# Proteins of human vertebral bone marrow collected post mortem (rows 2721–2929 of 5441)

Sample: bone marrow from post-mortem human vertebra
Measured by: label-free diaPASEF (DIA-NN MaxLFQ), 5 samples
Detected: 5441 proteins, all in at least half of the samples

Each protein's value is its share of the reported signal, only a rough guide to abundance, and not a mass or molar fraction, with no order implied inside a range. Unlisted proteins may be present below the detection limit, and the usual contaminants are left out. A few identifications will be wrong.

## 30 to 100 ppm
AACS; ADD3; AGT; AKAP13; ANAPC2; ARFIP1; ARHGAP17; ARIH1; ARL1.
ARL2; ARL2BP; ATF1; ATG101; ATP11B; AXL; BRK1; BROX; BTK.
BUB3; C8A; CAMK2D; CARS1; CCAR1; CCDC180; CDK2; CDK5RAP3; CEACAM1.
CEP83; CHAC2; CHUK; CLPX; CNPY2; COL4A1; COPS5; COPS6; CPN2.
CPSF2; CPT1A; CUL1; CYB5B; DAPK1; DBNL; DDX42; DDX52; DENND1C.
DHTKD1; DHX16; DIMT1; DNAJA3; DNAJB2; DNAJC2; DNAJC7; DOCK11; DSTYK.
EIPR1; EMB; EXOC7; FAHD2A; FAM3C; FHIP2A; GALNS; GFM1; GLRX5.
GNPAT; GOLM1; GOPC; GRAMD4; GRHPR; GRIPAP1; GTF3C1; GYS2; HEMGN.
HIP1R; HPF1; HSCB; HSPA1L; HTATIP2; IFIT1; IGHV3-30/IGHV3-30-5; IGHV3-7; IGLV9-49.
IKBKB; ILVBL; IPO11; KANK4; KDM1A; KTN1; LARP1B/LARP1; LCLAT1; LEMD2.
LHPP; LILRB2; LNPK; LYPLAL1; MAOA; MAOB; MAP1S; MDC1; MED10.
MEFV; METTL26; MLYCD; MRPL15; MRPL27; MRPS18A; MRPS18B; MRPS25; MRPS30.
MTX2; MYH3/MYH1/MYH7/…; MYL4; MYOF; NAA50; NADK2; NBEAL2; NCAPG2; NDOR1.
NFE2; NMI; OSBPL9; OTUD5; OTUD6B; PAK2; PARP14; PEAK3; PFKFB2.
PHF6; PHKG2; PHOSPHO1; PIKFYVE; PIN1; PLEKHF2; PLIN4; POGLUT3; POLR1C.
PPP6R3; PPWD1; PSMB10; PTPRCAP; PYGM; RALGAPB; RBMX/RBMXL1; REEP4; RFC1.
RHCE/RHD; RHOF; RNF220; ROCK2; RPP25L; RPS6KA4; S100A13; SCFD1; SELENOH.
SENP3; SEPHS1; SEPTIN5; SEPTIN8; SERBP1; SH2D3C; SHMT1; SIRT5; SKIC2.
SKIC3; SLC12A6; SLFN13/SLFN11; SOD3; SRBD1; SRM; STAB1; STX17; STX4.
SURF1; TAF10; TAF9; TAOK2; TBC1D5; TBC1D9B; TBCD; TBCEL; TGFB1.
THOC1; TIMM13; TLN2; TMEM33; TNFSF13; TOR1A; TOR4A; TP53RK; TRAPPC1.
TRAPPC6B; TSPAN14; TUBA8; TXNRD2; UTP18; VCAN; VPS52; VTA1; VWA5A.
WASHC4; WASHC5; WDFY2; WDR37; WDR73; WDR91; XPOT; ZMYND8; ZWINT.
ZYX; ZZEF1.